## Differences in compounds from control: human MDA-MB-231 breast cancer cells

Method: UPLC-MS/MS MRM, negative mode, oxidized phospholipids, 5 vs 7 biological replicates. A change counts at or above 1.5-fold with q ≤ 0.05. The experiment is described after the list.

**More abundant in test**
PE 16:0/22:4;O3 (tentative): 10×, q=0.0006; PE 16:0/20:4;O3: 9.6×, q=0.0001; PE 18:0/20:4;O3: 7.3×, q=0.0006; PE 18:0/22:4;O3 (tentative): 6.4×, q=0.0003; PE 18:1/20:4;O3: 6.3×, q=0.0002; PI 18:0/22:4;O3 (tentative): 4.7×, q=0.005; PI 18:0/20:4;O3: 4.1×, q=0.009; PE 16:0/22:4;O: 3.8×, q=0.009; PE 18:0/22:4;O2 (tentative): 3.3×, q=0.002; PI 16:0/20:4;O: 3.2×, q=0.03.
PE 16:0/20:4;O2: 3.1×, q=0.03; PE 18:1/20:4;O2: 2.4×, q=0.009; PI 18:0/20:4;O: 2.1×, q=0.05; PI 18:0/22:4;O: 2×, q=0.05; PE 18:1/20:4;O: 2×, q=0.003; PI 18:1/20:4;O2: 1.8×, q=0.05; PE 18:0/20:4;O: 1.8×, q=0.04; PE 16:0/20:4;O: 1.7×, q=0.01; PI 18:0/20:4;O2: 1.7×, q=0.05.

The two groups: 1 µM RSL3 vs DMSO, 2 h. MDA-MB-231 is a mesenchymal-like human breast cancer line that expresses high levels of the EMT transcription factor ZEB1. The cells were exposed to RSL3 or DMSO vehicle. RSL3 inhibits GPX4, the enzyme that reduces phospholipid hydroperoxides, so blocking it lets polyunsaturated phospholipids peroxidize and can trigger ferroptosis. A targeted panel measured PE, PC and PI species carrying arachidonate (20:4) or adrenate (22:4) with one to three added oxygens.

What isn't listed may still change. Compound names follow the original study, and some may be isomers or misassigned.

The largest increases are in arachidonoyl- and adrenoyl-PE species carrying three added oxygens, consistent with PE being the main peroxidation substrate in ferroptosis. Oxidized PI species also rose, while no oxidized PC species appear among the increases at this early time and low dose. Assignments of the 22:4-containing species are tentative.